Proteins co-immunoprecipitated with PUM1 from RNase-treated human TCam-2 germ cell lysates

TCam-2 is a human seminoma-derived cell line used as a model of male germ cells. PUM1 is a Pumilio-family RNA-binding protein that recognizes the UGUAHAUA element in mRNA 3′ untranslated regions and recruits cofactors that repress or activate those mRNAs. Proteins captured by an anti-PUM1 antibody were compared with those captured by non-immune goat IgG. Lysates were digested with RNase A, so partners held only through shared RNA should be lost.

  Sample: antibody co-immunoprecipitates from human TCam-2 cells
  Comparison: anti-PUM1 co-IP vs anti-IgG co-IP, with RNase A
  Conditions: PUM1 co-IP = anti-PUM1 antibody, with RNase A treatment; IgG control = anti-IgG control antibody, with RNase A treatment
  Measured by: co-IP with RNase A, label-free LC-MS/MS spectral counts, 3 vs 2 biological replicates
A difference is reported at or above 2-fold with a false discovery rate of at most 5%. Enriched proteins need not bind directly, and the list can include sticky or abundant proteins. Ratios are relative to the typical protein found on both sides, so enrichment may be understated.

Of 381 proteins compared, 9 were enriched.

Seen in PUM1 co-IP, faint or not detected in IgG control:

| gene name | accession | protein name | replicates detected |
| --- | --- | --- | --- |
| CPSF7 | Q8N684 | Cleavage and polyadenylation specificity factor subunit 7 | 3/3 |
| NUDT21 | O43809 | Cleavage and polyadenylation specificity factor subunit 5 | 3/3 |
| PUM1 | Q14671 | Pumilio homolog 1 | 3/3 |
| FXR1 | P51114 | RNA-binding protein FXR1 | 3/3 |
| RPL18A | Q02543 | Large ribosomal subunit protein eL20 | 3/3 |
| DDX3X | O00571 | ATP-dependent RNA helicase DDX3X | 3/3 |
| RPL29 | P47914 | Large ribosomal subunit protein eL29 | 3/3 |
| CPSF6 | Q16630 | Cleavage and polyadenylation specificity factor subunit 6 | 3/3 |
| HNRNPH1/HNRNPH2 | P31943 | Heterogeneous nuclear ribonucleoprotein H | 3/3 |

PUM1 itself is recovered, together with CPSF6, CPSF7 and NUDT21, the three subunits of cleavage factor Im. This complex binds UGUA elements in 3′ UTRs during polyadenylation, a sequence that overlaps the Pumilio motif. Ribosomal proteins often stick to beads in pull-downs, so their presence here is weaker evidence of a specific interaction.